cdc28, Cyclin-dependent kinase 1, Neurospora crassa

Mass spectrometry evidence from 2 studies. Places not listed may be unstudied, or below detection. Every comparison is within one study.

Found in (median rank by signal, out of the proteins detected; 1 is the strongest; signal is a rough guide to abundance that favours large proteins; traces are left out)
  conidia: rank 880 of 3600 (1 study)
  mycelium: rank 1300 of 3600 (1 study)
  cultured cells: rank 1600 of 3600 (1 study)